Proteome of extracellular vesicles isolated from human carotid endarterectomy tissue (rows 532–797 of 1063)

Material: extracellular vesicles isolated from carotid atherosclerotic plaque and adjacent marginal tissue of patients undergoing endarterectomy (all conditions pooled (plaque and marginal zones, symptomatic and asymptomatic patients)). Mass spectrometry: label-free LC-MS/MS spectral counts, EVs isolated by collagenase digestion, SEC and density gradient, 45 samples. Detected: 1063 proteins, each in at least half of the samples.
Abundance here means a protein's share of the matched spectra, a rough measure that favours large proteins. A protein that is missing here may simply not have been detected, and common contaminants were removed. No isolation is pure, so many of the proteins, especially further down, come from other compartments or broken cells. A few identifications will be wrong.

532. TM9SF3 (Transmembrane 9 superfamily member 3)  0.038%, found in 36 of 45, usual location: membrane
533. MLEC (Malectin)  0.038%, found in 29 of 45, usual location: endoplasmic reticulum
534. STXBP3 (Syntaxin-binding protein 3)  0.038%, found in 32 of 45, usual location: cytoplasm and cytosol
535. JAM3 (Junctional adhesion molecule C)  0.038%, found in 41 of 45, usual location: cell membrane and cell junction
536. G6PD (Glucose-6-phosphate 1-dehydrogenase)  0.038%, found in 38 of 45, usual location: cytoplasm and cytosol
537. SPTAN1 (Spectrin alpha chain, non-erythrocytic 1)  0.038%, found in 29 of 45, usual location: cytoplasm and cytoskeleton
538. AZGP1 (Zinc-alpha-2-glycoprotein)  0.038%, found in 41 of 45, usual location: secreted
539. RPL4 (Large ribosomal subunit protein uL4)  0.038%, found in 42 of 45, usual location: cytoplasm
540. LAMP2 (Lysosome-associated membrane glycoprotein 2)  0.038%, found in 44 of 45, usual location: lysosome and endosome membrane
541. C1QB (Complement C1q subcomponent subunit B)  0.038%, found in 42 of 45, usual location: secreted and cell surface
542. MYADM (Myeloid-associated differentiation marker)  0.037%, found in 42 of 45, usual location: membrane
543. LCP1 (Plastin-2)  0.037%, found in 36 of 45, usual location: cytoplasm and cytoskeleton
544. TPM4 (Tropomyosin alpha-4 chain)  0.037%, found in 41 of 45, usual location: cytoplasm and cytoskeleton
545. SAA4 (Serum amyloid A-4 protein)  0.037%, usual location: secreted
546. TUBB4B (Tubulin beta-4B chain)  0.037%, usual location: cytoplasm and cytoskeleton
547. CTNND1 (Catenin delta-1)  0.037%, found in 36 of 45, usual location: cell junction and adherens junction
548. TMED7 (Transmembrane emp24 domain-containing protein 7)  0.037%, found in 43 of 45, usual location: endoplasmic reticulum and Golgi
549. CDH11 (Cadherin-11)  0.037%, found in 38 of 45, usual location: cell membrane
550. RPL7 (Large ribosomal subunit protein uL30)  0.037%, found in 41 of 45, usual location: cytoplasm
551. GCA (Grancalcin)  0.037%, found in 43 of 45, usual location: cytoplasm and cytoplasmic granule membrane
552. CYBRD1 (Plasma membrane ascorbate-dependent reductase CYBRD1)  0.037%, found in 43 of 45, usual location: cell membrane and apical cell membrane
553. ATP6AP1 (V-type proton ATPase subunit S1)  0.037%, found in 44 of 45, usual location: endoplasmic reticulum and cytoplasmic vesicle
554. SERPINH1 (Serpin H1)  0.037%, found in 36 of 45, usual location: endoplasmic reticulum
555. TNFRSF11B (Tumor necrosis factor receptor superfamily member 11B)  0.036%, found in 44 of 45, usual location: secreted
556. NPEPPS (Puromycin-sensitive aminopeptidase)  0.036%, found in 39 of 45, usual location: cytoplasm and cytosol
557. SLC16A3 (Monocarboxylate transporter 4)  0.036%, found in 44 of 45, usual location: cell membrane and basolateral cell membrane
558. APOC2 (Apolipoprotein C-II)  0.036%, found in 40 of 45, usual location: secreted
559. LIN7C (Protein lin-7 homolog C)  0.036%, found in 41 of 45, usual location: cell membrane and basolateral cell membrane
560. RCN1 (Reticulocalbin-1)  0.036%, found in 39 of 45, usual location: endoplasmic reticulum
561. ARF6 (ADP-ribosylation factor 6)  0.036%, found in 41 of 45, usual location: cytoplasm and cytosol
562. ABCC1 (Multidrug resistance-associated protein 1)  0.036%, found in 33 of 45, usual location: cell membrane and basolateral cell membrane
563. LRRC17 (Leucine-rich repeat-containing protein 17)  0.036%, found in 37 of 45, usual location: secreted and extracellular space
564. CSRP1 (Cysteine and glycine-rich protein 1)  0.036%, found in 44 of 45, usual location: nucleus
565. TIMP3 (Metalloproteinase inhibitor 3)  0.035%, found in 44 of 45, usual location: secreted and extracellular space
566. PRDX3 (Thioredoxin-dependent peroxide reductase, mitochondrial)  0.035%, found in 36 of 45, usual location: mitochondrion and cytoplasm
567. SFRP2 (Secreted frizzled-related protein 2)  0.035%, found in 37 of 45, usual location: secreted
568. FCER1G (High affinity immunoglobulin epsilon receptor subunit gamma)  0.035%, usual location: cell membrane
569. GNB1 (Guanine nucleotide-binding protein G(I)/G(S)/G(T) subunit beta-1)  0.035%, found in 41 of 45
570. PLD3 (5'-3' exonuclease PLD3)  0.035%, found in 43 of 45, usual location: endoplasmic reticulum and lysosome
571. GNB4 (Guanine nucleotide-binding protein subunit beta-4)  0.035%, found in 44 of 45
572. TSPAN9 (Tetraspanin-9)  0.035%, found in 43 of 45, usual location: membrane
573. AKR1A1 (Aldo-keto reductase family 1 member A1)  0.035%, found in 39 of 45, usual location: cytoplasm and cytosol
574. PSMA1 (Proteasome subunit alpha type-1)  0.035%, found in 41 of 45, usual location: cytoplasm and nucleus
575. NIBAN2 (Protein Niban 2)  0.034%, found in 35 of 45, usual location: cytoplasm and cytosol
576. RPS4X (Small ribosomal subunit protein eS4, X isoform)  0.034%, found in 39 of 45, usual location: cytoplasm and nucleus
577. FAM3C (Protein FAM3C)  0.034%, found in 37 of 45, usual location: secreted and cytoplasmic vesicle
578. SSPN (Sarcospan)  0.034%, found in 41 of 45, usual location: cell membrane and sarcolemma
579. CAPN5 (Calpain-5)  0.034%, found in 32 of 45
580. PCDH7 (Protocadherin-7)  0.034%, found in 35 of 45, usual location: cell membrane
581. NCALD (Neurocalcin-delta)  0.034%, found in 44 of 45
582. COL4A2 (Collagen alpha-2(IV) chain)  0.034%, found in 44 of 45, usual location: secreted and extracellular space
583. PCOLCE2 (Procollagen C-endopeptidase enhancer 2)  0.033%, found in 44 of 45, usual location: secreted
584. PSMA5 (Proteasome subunit alpha type-5)  0.033%, found in 42 of 45, usual location: cytoplasm and nucleus
585. TXNRD1 (Thioredoxin reductase 1, cytoplasmic)  0.033%, found in 37 of 45, usual location: cytoplasm and nucleus
586. GDI1 (Rab GDP dissociation inhibitor alpha)  0.033%, found in 37 of 45, usual location: cytoplasm and Golgi
587. KCTD12 (BTB/POZ domain-containing protein KCTD12)  0.033%, found in 43 of 45, usual location: presynaptic cell membrane and postsynaptic cell membrane
588. UGP2 (UTP--glucose-1-phosphate uridylyltransferase)  0.033%, found in 36 of 45, usual location: cytoplasm
589. RPS2 (Small ribosomal subunit protein uS5)  0.033%, found in 40 of 45, usual location: cytoplasm and nucleus
590. SLC12A4 (Solute carrier family 12 member 4)  0.032%, found in 37 of 45, usual location: cell membrane
591. GPC6 (Glypican-6)  0.032%, found in 40 of 45, usual location: cell membrane and secreted
592. NOMO1 (BOS complex subunit NOMO1)  0.032%, found in 26 of 45, usual location: endoplasmic reticulum
593. GOLGA7 (Golgin subfamily A member 7)  0.032%, found in 34 of 45, usual location: Golgi
594. AGT (Angiotensinogen)  0.032%, found in 36 of 45, usual location: secreted
595. ITIH3 (Inter-alpha-trypsin inhibitor heavy chain H3)  0.032%, found in 36 of 45, usual location: secreted
596. SLC25A6 (ADP/ATP translocase 3)  0.032%, found in 39 of 45, usual location: mitochondrion and membrane
597. HYOU1 (Hypoxia up-regulated protein 1)  0.032%, found in 31 of 45, usual location: endoplasmic reticulum
598. GLG1 (Golgi apparatus protein 1)  0.032%, found in 34 of 45, usual location: Golgi and cytoplasm
599. TINAGL1 (Tubulointerstitial nephritis antigen-like)  0.032%, found in 43 of 45, usual location: secreted
600. AP2A1 (AP-2 complex subunit alpha-1)  0.031%, found in 35 of 45, usual location: cell membrane and membrane
601. HEPH (Hephaestin)  0.031%, found in 37 of 45, usual location: basolateral cell membrane
602. SEPTIN11 (Septin-11)  0.031%, found in 34 of 45, usual location: cytoplasm and cytoskeleton
603. RAN (GTP-binding nuclear protein Ran)  0.031%, found in 38 of 45, usual location: nucleus and cytoplasm
604. SLC44A1 (Choline transporter-like protein 1)  0.031%, found in 41 of 45, usual location: cell membrane and mitochondrion
605. SLC2A3 (Solute carrier family 2, facilitated glucose transporter member 3)  0.031%, found in 40 of 45, usual location: cell membrane and perikaryon
606. UBE2N (Ubiquitin-conjugating enzyme E2 N)  0.031%, found in 39 of 45, usual location: nucleus and cytoplasm
607. PFKP (ATP-dependent 6-phosphofructokinase, platelet type)  0.031%, found in 39 of 45, usual location: cytoplasm
608. SULF1 (Extracellular sulfatase Sulf-1)  0.031%, found in 40 of 45, usual location: endoplasmic reticulum and Golgi
609. CA2 (Carbonic anhydrase 2)  0.031%, found in 28 of 45, usual location: cytoplasm and cell membrane
610. LYN (Tyrosine-protein kinase Lyn)  0.03%, found in 42 of 45, usual location: cell membrane and nucleus
611. BLVRB (Flavin reductase (NADPH))  0.03%, found in 35 of 45, usual location: cytoplasm
612. COX5B (Cytochrome c oxidase subunit 5B, mitochondrial)  0.03%, found in 42 of 45, usual location: mitochondrion
613. CHMP2A (Charged multivesicular body protein 2a)  0.03%, found in 41 of 45, usual location: late endosome membrane and nucleus
614. SH3BGRL (Adapter SH3BGRL)  0.03%, found in 44 of 45, usual location: cytoplasm and cytosol
615. IGHV3-15 (Immunoglobulin heavy variable 3-15)  0.03%, found in 43 of 45, usual location: secreted and cell membrane
616. CDH1 (Cadherin-1)  0.03%, found in 42 of 45, usual location: cell junction and adherens junction
617. FBLN5 (Fibulin-5)  0.03%, found in 40 of 45, usual location: secreted and extracellular space
618. NRP1 (Neuropilin-1)  0.03%, found in 32 of 45, usual location: secreted and mitochondrion
619. NPC1 (NPC intracellular cholesterol transporter 1)  0.03%, found in 40 of 45, usual location: late endosome membrane and lysosome
620. GOLIM4 (Golgi integral membrane protein 4)  0.029%, found in 33 of 45, usual location: Golgi and endosome membrane
621. LTF (Lactotransferrin)  0.029%, found in 25 of 45, usual location: secreted and cytoplasmic granule
622. ERO1A (ERO1-like protein alpha)  0.029%, found in 35 of 45, usual location: endoplasmic reticulum and Golgi
623. RALA (Ras-related protein Ral-A)  0.029%, found in 44 of 45, usual location: cell membrane and cleavage furrow
624. RPL11 (Large ribosomal subunit protein uL5)  0.029%, found in 43 of 45, usual location: nucleus and nucleolus
625. F10 (Coagulation factor X)  0.029%, found in 36 of 45, usual location: secreted
626. TOR1AIP1 (Torsin-1A-interacting protein 1)  0.029%, found in 36 of 45, usual location: nucleus
627. CAPN1 (Calpain-1 catalytic subunit)  0.029%, found in 38 of 45, usual location: cytoplasm and cell membrane
628. H1-4 (Histone H1.4)  0.029%, found in 38 of 45, usual location: nucleus and chromosome
629. SNX18 (Sorting nexin-18)  0.029%, found in 40 of 45, usual location: endomembrane system and endosome membrane
630. TMX3 (Protein disulfide-isomerase TMX3)  0.029%, found in 29 of 45, usual location: endoplasmic reticulum
631. LASP1 (LIM and SH3 domain protein 1)  0.029%, found in 35 of 45, usual location: cytoplasm and cell cortex
632. RAB35 (Ras-related protein Rab-35)  0.029%, found in 39 of 45, usual location: cell membrane and membrane
633. PEF1 (Peflin)  0.028%, found in 40 of 45, usual location: cytoplasm and endoplasmic reticulum
634. MCFD2 (Multiple coagulation factor deficiency protein 2)  0.028%, found in 36 of 45, usual location: endoplasmic reticulum and Golgi
635. TMEM109 (Voltage-gated monoatomic cation channel TMEM109)  0.028%, found in 41 of 45, usual location: nucleus and endoplasmic reticulum
636. ENPP4 (Bis(5'-adenosyl)-triphosphatase ENPP4)  0.028%, found in 35 of 45, usual location: cell membrane
637. RPLP2 (Large ribosomal subunit protein P2)  0.028%, found in 42 of 45
638. TPD52L2 (Tumor protein D54)  0.028%, found in 38 of 45
639. C1S (Complement C1s subcomponent)  0.028%, found in 28 of 45, usual location: secreted and cell surface
640. ITGAL (Integrin alpha-L)  0.028%, found in 27 of 45, usual location: cell membrane
641. ATP6V1A (V-type proton ATPase catalytic subunit A)  0.028%, found in 33 of 45, usual location: cytoplasm and cytosol
642. SELENBP1 (Methanethiol oxidase)  0.027%, found in 33 of 45, usual location: nucleus and cytoplasm
643. NDRG1 (Protein NDRG1)  0.027%, found in 39 of 45, usual location: cytoplasm and cytosol
644. MGAT1 (Alpha-1,3-mannosyl-glycoprotein 2-beta-N-acetylglucosaminyltransferase)  0.027%, found in 36 of 45, usual location: Golgi and cytoplasm
645. ALDH1A1 (Aldehyde dehydrogenase 1A1)  0.027%, found in 35 of 45, usual location: cytoplasm and cytosol
646. EEF1G (Elongation factor 1-gamma)  0.027%, found in 44 of 45
647. PRKG1 (cGMP-dependent protein kinase 1)  0.027%, found in 26 of 45, usual location: cytoplasm
648. MGP (Matrix Gla protein)  0.027%, found in 44 of 45, usual location: secreted
649. B2M (Beta-2-microglobulin)  0.027%, found in 43 of 45, usual location: secreted and cell surface
650. APOH (Beta-2-glycoprotein 1)  0.027%, usual location: secreted
651. GNAO1 (Guanine nucleotide-binding protein G(o) subunit alpha)  0.027%, found in 29 of 45, usual location: cell membrane and membrane
652. HLA-DPB1 (HLA class II histocompatibility antigen, DP beta 1 chain)  0.027%, found in 36 of 45, usual location: cell membrane and endoplasmic reticulum
653. RPS9 (Small ribosomal subunit protein uS4)  0.026%, found in 40 of 45, usual location: cytoplasm and nucleus
654. S100A13 (Protein S100-A13)  0.026%, found in 36 of 45, usual location: cytoplasm and secreted
655. STX7 (Syntaxin-7)  0.026%, found in 38 of 45, usual location: early endosome membrane
656. RPL18 (Large ribosomal subunit protein eL18)  0.026%, found in 37 of 45, usual location: cytoplasm and cytosol
657. PHB2 (Prohibitin-2)  0.026%, found in 30 of 45, usual location: mitochondrion and cytoplasm
658. BPNT2 (Golgi-resident adenosine 3',5'-bisphosphate 3'-phosphatase)  0.026%, found in 32 of 45, usual location: Golgi
659. CD99 (CD99 antigen)  0.026%, found in 40 of 45, usual location: membrane
660. FCGRT (IgG receptor FcRn large subunit p51)  0.026%, found in 40 of 45, usual location: cell membrane and endosome membrane
661. CISD1 (CDGSH iron-sulfur domain-containing protein 1)  0.026%, found in 35 of 45, usual location: mitochondrion
662. SERPINB6 (Serpin B6)  0.026%, found in 42 of 45, usual location: cytoplasm
663. HLA-DQA1 (HLA class II histocompatibility antigen, DQ alpha 1 chain)  0.026%, found in 32 of 45, usual location: cell membrane and endoplasmic reticulum
664. CORO1C (Coronin-1C)  0.026%, found in 37 of 45, usual location: cell membrane and cell projection
665. SLC25A24 (Mitochondrial adenyl nucleotide antiporter SLC25A24)  0.026%, found in 30 of 45, usual location: mitochondrion
666. TBXAS1 (Thromboxane-A synthase)  0.026%, found in 30 of 45, usual location: endoplasmic reticulum
667. SLC1A4 (Neutral amino acid transporter A)  0.026%, found in 43 of 45, usual location: membrane and melanosome
668. C1QTNF5 (Complement C1q tumor necrosis factor-related protein 5)  0.026%, found in 39 of 45, usual location: secreted
669. RPL27A (Large ribosomal subunit protein uL15)  0.026%, found in 39 of 45, usual location: cytoplasm
670. GSTM2 (Glutathione S-transferase Mu 2)  0.026%, found in 37 of 45, usual location: cytoplasm
671. VAMP3 (Vesicle-associated membrane protein 3)  0.026%, found in 44 of 45, usual location: early endosome membrane and recycling endosome membrane
672. RAB23 (Ras-related protein Rab-23)  0.025%, found in 31 of 45, usual location: cell membrane and cytoplasm
673. MACROH2A1 (Core histone macro-H2A.1)  0.025%, found in 31 of 45, usual location: nucleus and chromosome
674. GLO1 (Lactoylglutathione lyase)  0.025%, found in 36 of 45
675. NAGK (N-acetyl-D-glucosamine kinase)  0.025%, found in 33 of 45
676. ASPH (Aspartyl/asparaginyl beta-hydroxylase)  0.025%, found in 30 of 45, usual location: endoplasmic reticulum and sarcoplasmic reticulum membrane
677. SRPX (Sushi repeat-containing protein SRPX)  0.025%, found in 34 of 45, usual location: cell surface
678. PPP1CB (Serine/threonine-protein phosphatase PP1-beta catalytic subunit)  0.025%, found in 37 of 45, usual location: cytoplasm and nucleus
679. HM13 (Signal peptide peptidase)  0.025%, found in 30 of 45, usual location: endoplasmic reticulum and membrane
680. AK1 (Adenylate kinase isoenzyme 1)  0.025%, found in 40 of 45, usual location: cytoplasm
681. RHD (Blood group Rh(D) polypeptide)  0.025%, found in 42 of 45, usual location: cell membrane
682. ATP6V1B2 (V-type proton ATPase subunit B, brain isoform)  0.025%, found in 34 of 45, usual location: apical cell membrane and melanosome
683. PLSCR3 (Phospholipid scramblase 3)  0.025%, found in 38 of 45, usual location: mitochondrion and nucleus
684. ANKH (Mineralization regulator ANKH)  0.025%, found in 33 of 45, usual location: cell membrane
685. ATP1A2 (Sodium/potassium-transporting ATPase subunit alpha-2)  0.025%, found in 28 of 45, usual location: membrane and cell membrane
686. SPTBN1 (Spectrin beta chain, non-erythrocytic 1)  0.025%, found in 26 of 45, usual location: cytoplasm and cytoskeleton
687. COX6C (Cytochrome c oxidase subunit 6C)  0.024%, found in 40 of 45, usual location: mitochondrion
688. DCN (Decorin)  0.024%, found in 37 of 45, usual location: secreted and extracellular space
689. COL3A1 (Collagen alpha-1(III) chain)  0.024%, usual location: secreted and extracellular space
690. BANF1 (Barrier-to-autointegration factor)  0.024%, found in 37 of 45, usual location: nucleus and chromosome
691. TMED5 (Transmembrane emp24 domain-containing protein 5)  0.024%, found in 36 of 45, usual location: endoplasmic reticulum and Golgi
692. RALB (Ras-related protein Ral-B)  0.024%, found in 39 of 45, usual location: cell membrane and midbody
693. PCBP1 (Poly(rC)-binding protein 1)  0.024%, found in 38 of 45, usual location: nucleus and cytoplasm
694. PSMA4 (Proteasome subunit alpha type-4)  0.024%, found in 37 of 45, usual location: cytoplasm and nucleus
695. JCHAIN (Immunoglobulin J chain)  0.024%, found in 43 of 45, usual location: secreted
696. PGRMC1 (Membrane-associated progesterone receptor component 1)  0.024%, found in 36 of 45, usual location: microsome membrane and smooth endoplasmic reticulum membrane
697. SNX2 (Sorting nexin-2)  0.024%, found in 39 of 45, usual location: early endosome membrane and cell projection
698. ALDH1B1 (Aldehyde dehydrogenase X, mitochondrial)  0.024%, found in 29 of 45, usual location: mitochondrion
699. C1R (Complement C1r subcomponent)  0.024%, found in 31 of 45, usual location: secreted and cell surface
700. PSMB1 (Proteasome subunit beta type-1)  0.024%, found in 36 of 45, usual location: cytoplasm and nucleus
701. PSME1 (Proteasome activator complex subunit 1)  0.024%, found in 32 of 45
702. PODXL (Podocalyxin)  0.024%, found in 38 of 45, usual location: apical cell membrane and cell projection
703. RPL17 (Large ribosomal subunit protein uL22)  0.023%, found in 38 of 45, usual location: cytoplasm
704. STIP1 (Stress-induced-phosphoprotein 1)  0.023%, found in 30 of 45, usual location: cytoplasm and nucleus
705. ARPC5 (Actin-related protein 2/3 complex subunit 5)  0.023%, found in 42 of 45, usual location: cytoplasm and cytoskeleton
706. ITPR1 (Inositol 1,4,5-trisphosphate-gated calcium channel ITPR1)  0.023%, found in 29 of 45, usual location: endoplasmic reticulum and cytoplasmic vesicle
707. NECTIN2 (Nectin-2)  0.023%, found in 34 of 45, usual location: cell membrane
708. RPSA (Small ribosomal subunit protein uS2)  0.023%, found in 36 of 45, usual location: cell membrane and cytoplasm
709. CASK (Peripheral plasma membrane protein CASK)  0.023%, found in 30 of 45, usual location: nucleus and cytoplasm
710. MYLK (Myosin light chain kinase, smooth muscle)  0.023%, found in 32 of 45, usual location: cytoplasm and cell projection
711. GBE1 (1,4-alpha-glucan-branching enzyme)  0.023%, found in 39 of 45
712. GSTM3 (Glutathione S-transferase Mu 3)  0.023%, found in 36 of 45, usual location: cytoplasm
713. CHP1 (Calcineurin B homologous protein 1)  0.023%, found in 32 of 45, usual location: nucleus and cytoplasm
714. DBI (Acyl-CoA-binding protein)  0.023%, found in 33 of 45, usual location: endoplasmic reticulum and Golgi
715. F11R (Junctional adhesion molecule A)  0.023%, found in 33 of 45, usual location: cell junction and tight junction
716. SUSD5 (Sushi domain-containing protein 5)  0.023%, found in 33 of 45, usual location: membrane
717. PPT1 (Palmitoyl-protein thioesterase 1)  0.023%, found in 38 of 45, usual location: lysosome and secreted
718. SLC1A5 (Neutral amino acid transporter B(0))  0.023%, found in 41 of 45, usual location: cell membrane and melanosome
719. ARPC3 (Actin-related protein 2/3 complex subunit 3)  0.023%, found in 44 of 45, usual location: cytoplasm and cytoskeleton
720. FCGR1A (High affinity immunoglobulin gamma Fc receptor I)  0.022%, found in 36 of 45, usual location: cell membrane
721. RAB34 (Ras-related protein Rab-34)  0.022%, found in 35 of 45, usual location: cytoplasm and Golgi
722. SSR1 (Translocon-associated protein subunit alpha)  0.022%, found in 32 of 45, usual location: endoplasmic reticulum
723. CD82 (CD82 antigen)  0.022%, found in 39 of 45, usual location: cell membrane and cytoplasmic vesicle
724. LAMTOR5 (Ragulator complex protein LAMTOR5)  0.022%, found in 39 of 45, usual location: lysosome and cytoplasm
725. TMX1 (Thioredoxin-related transmembrane protein 1)  0.022%, found in 41 of 45, usual location: endoplasmic reticulum and mitochondrion
726. NPNT (Nephronectin)  0.022%, found in 42 of 45, usual location: secreted and extracellular space
727. EMILIN1 (EMILIN-1)  0.022%, found in 34 of 45, usual location: secreted and extracellular space
728. FKBP2 (Peptidyl-prolyl cis-trans isomerase FKBP2)  0.022%, found in 35 of 45, usual location: endoplasmic reticulum
729. PRXL2A (Peroxiredoxin-like 2A)  0.022%, found in 29 of 45, usual location: cytoplasm and secreted
730. RPLP0 (Large ribosomal subunit protein uL10)  0.022%, found in 38 of 45, usual location: nucleus and cytoplasm
731. CALHM5 (Calcium homeostasis modulator protein 5)  0.022%, found in 38 of 45, usual location: membrane
732. LHFPL2 (LHFPL tetraspan subfamily member 2 protein)  0.022%, found in 41 of 45, usual location: membrane
733. SPCS3 (Signal peptidase complex subunit 3)  0.022%, found in 34 of 45, usual location: endoplasmic reticulum
734. AKR1B1 (Aldo-keto reductase family 1 member B1)  0.022%, found in 38 of 45, usual location: cytoplasm
735. COX7A2 (Cytochrome c oxidase subunit 7A2, mitochondrial)  0.022%, found in 36 of 45, usual location: mitochondrion
736. OAF (Out at first protein homolog)  0.022%, found in 38 of 45
737. CNDP2 (Cytosolic non-specific dipeptidase)  0.022%, found in 30 of 45, usual location: cytoplasm
738. KIF5B (Kinesin-1 heavy chain)  0.022%, found in 29 of 45, usual location: cytoplasm and cytoskeleton
739. PDLIM7 (PDZ and LIM domain protein 7)  0.022%, found in 35 of 45, usual location: cytoplasm and cytoskeleton
740. IGHG4 (Immunoglobulin heavy constant gamma 4)  0.022%, found in 31 of 45, usual location: secreted and cell membrane
741. RPS25 (Small ribosomal subunit protein eS25)  0.022%, found in 38 of 45, usual location: cytoplasm
742. PGM1 (Phosphoglucomutase-1)  0.021%, found in 35 of 45, usual location: cytoplasm
743. ARL6IP5 (PRA1 family protein 3)  0.021%, found in 32 of 45, usual location: endoplasmic reticulum and cell membrane
744. PRDX5 (Peroxiredoxin-5, mitochondrial)  0.021%, found in 40 of 45, usual location: mitochondrion and cytoplasm
745. CD59 (CD59 glycoprotein)  0.021%, found in 42 of 45, usual location: cell membrane and secreted
746. IGHV3-7 (Immunoglobulin heavy variable 3-7)  0.021%, found in 36 of 45, usual location: secreted and cell membrane
747. SUN2 (SUN domain-containing protein 2)  0.021%, found in 29 of 45, usual location: nucleus and endosome membrane
748. LMOD1 (Leiomodin-1)  0.021%, found in 33 of 45, usual location: cytoplasm and myofibril
749. PGD (6-phosphogluconate dehydrogenase, decarboxylating)  0.021%, found in 29 of 45, usual location: cytoplasm
750. HLA-C (HLA class I histocompatibility antigen, C alpha chain)  0.021%, found in 38 of 45, usual location: cell membrane and endoplasmic reticulum
751. RAB21 (Ras-related protein Rab-21)  0.021%, found in 28 of 45, usual location: endoplasmic reticulum and Golgi
752. SLC29A1 (Equilibrative nucleoside transporter 1)  0.021%, found in 38 of 45, usual location: basolateral cell membrane and apical cell membrane
753. STX12 (Syntaxin-12)  0.021%, found in 33 of 45, usual location: endosome membrane and Golgi
754. RPS18 (Small ribosomal subunit protein uS13)  0.021%, found in 33 of 45, usual location: cytoplasm
755. FRZB (Secreted frizzled-related protein 3)  0.021%, found in 34 of 45, usual location: secreted
756. SDHA (Succinate dehydrogenase [ubiquinone] flavoprotein subunit, mitochondrial)  0.021%, found in 33 of 45, usual location: mitochondrion
757. AKR7A2 (Aflatoxin B1 aldehyde reductase member 2)  0.021%, found in 38 of 45, usual location: mitochondrion and Golgi
758. SLC16A1 (Monocarboxylate transporter 1)  0.021%, found in 36 of 45, usual location: cell membrane and basolateral cell membrane
759. EPDR1 (Mammalian ependymin-related protein 1)  0.021%, found in 35 of 45, usual location: lysosome and secreted
760. GAA (Lysosomal alpha-glucosidase)  0.021%, found in 39 of 45, usual location: lysosome
761. SERPINA10 (Protein Z-dependent protease inhibitor)  0.021%, found in 26 of 45, usual location: secreted
762. OCC1 (Overexpressed in colon carcinoma 1 protein)  0.021%, found in 43 of 45
763. CPNE2 (Copine-2)  0.02%, found in 30 of 45, usual location: cytoplasm and nucleus
764. LRRC32 (Transforming growth factor beta activator LRRC32)  0.02%, found in 33 of 45, usual location: cell membrane and cell surface
765. SPP2 (Secreted phosphoprotein 24)  0.02%, found in 36 of 45, usual location: secreted
766. SGCE (Epsilon-sarcoglycan)  0.02%, found in 27 of 45, usual location: cell membrane and sarcolemma
767. ESYT1 (Extended synaptotagmin-1)  0.02%, found in 32 of 45, usual location: endoplasmic reticulum and cell membrane
768. LAMTOR1 (Ragulator complex protein LAMTOR1)  0.02%, found in 33 of 45, usual location: lysosome and late endosome membrane
769. LTBP1 (Latent-transforming growth factor beta-binding protein 1)  0.02%, found in 43 of 45, usual location: secreted and extracellular space
770. PGLYRP2 (N-acetylmuramoyl-L-alanine amidase)  0.02%, found in 34 of 45, usual location: secreted and membrane
771. SEC11A (Signal peptidase complex catalytic subunit SEC11A)  0.02%, found in 33 of 45, usual location: endoplasmic reticulum
772. RAB5A (Ras-related protein Rab-5A)  0.02%, found in 35 of 45, usual location: cell membrane and early endosome membrane
773. DPP4 (Dipeptidyl peptidase 4)  0.02%, found in 27 of 45, usual location: secreted and cell membrane
774. PRKAR2A (cAMP-dependent protein kinase type II-alpha regulatory subunit)  0.019%, found in 28 of 45, usual location: cytoplasm and cell membrane
775. VASN (Vasorin)  0.019%, found in 34 of 45, usual location: membrane and secreted
776. VDAC3 (Non-selective voltage-gated ion channel VDAC3)  0.019%, found in 34 of 45, usual location: mitochondrion and membrane
777. PEA15 (Astrocytic phosphoprotein PEA-15)  0.019%, found in 35 of 45, usual location: cytoplasm
778. ATP5MK (ATP synthase F(0) complex subunit k, mitochondrial)  0.019%, found in 39 of 45, usual location: mitochondrion
779. TNFSF13 (Tumor necrosis factor ligand superfamily member 13)  0.019%, found in 38 of 45, usual location: secreted
780. RPS7 (Small ribosomal subunit protein eS7)  0.019%, found in 39 of 45, usual location: cytoplasm and cytoskeleton
781. NID2 (Nidogen-2)  0.019%, found in 31 of 45, usual location: secreted and extracellular space
782. SNX3 (Sorting nexin-3)  0.019%, found in 41 of 45, usual location: early endosome and cytoplasmic vesicle
783. EVA1B (Protein eva-1 homolog B)  0.019%, found in 36 of 45, usual location: membrane
784. NME1 (Nucleoside diphosphate kinase A)  0.019%, found in 35 of 45, usual location: cytoplasm and nucleus
785. MAOA (Amine oxidase [flavin-containing] A)  0.019%, found in 26 of 45, usual location: mitochondrion
786. GPNMB (Transmembrane glycoprotein NMB)  0.019%, found in 40 of 45, usual location: cell membrane and melanosome membrane
787. ANKRD26 (Ankyrin repeat domain-containing protein 26)  0.019%, found in 44 of 45
788. ITGA9 (Integrin alpha-9)  0.019%, found in 27 of 45, usual location: membrane
789. CD53 (Leukocyte surface antigen CD53)  0.019%, found in 36 of 45, usual location: cell membrane and cell junction
790. LIPA (Lysosomal acid lipase/cholesteryl ester hydrolase)  0.019%, found in 36 of 45, usual location: lysosome
791. RSU1 (Ras suppressor protein 1)  0.019%, found in 34 of 45
792. FGL2 (Fibroleukin)  0.019%, found in 30 of 45, usual location: secreted
793. UQCRFS1 (Cytochrome b-c1 complex subunit Rieske, mitochondrial)  0.019%, found in 30 of 45, usual location: mitochondrion
794. CLTB (Clathrin light chain B)  0.019%, found in 31 of 45, usual location: cytoplasmic vesicle membrane and membrane
795. GPX3 (Glutathione peroxidase 3)  0.019%, found in 33 of 45, usual location: secreted
796. ADAM10 (Disintegrin and metalloproteinase domain-containing protein 10)  0.018%, found in 39 of 45, usual location: cell membrane and Golgi
797. NUTF2 (Nuclear transport factor 2)  0.018%, found in 34 of 45, usual location: cytoplasm and cytosol